# Chlorocebus sabaeus RPS19BP1 – Ribosomal protein S19 binding protein 1

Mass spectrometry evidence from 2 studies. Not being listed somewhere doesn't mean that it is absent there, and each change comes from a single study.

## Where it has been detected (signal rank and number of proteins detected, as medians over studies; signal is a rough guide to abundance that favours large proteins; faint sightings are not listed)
Vero E6 cells (Chlorocebus sabaeus with Severe acute respiratory syndrome coronavirus 2) | rank 2200 of 6100 (1 study)
Vero E6 cells | rank 2300 of 6100 (1 study)
COS-7 cells | rank 2800 of 7900 (1 study)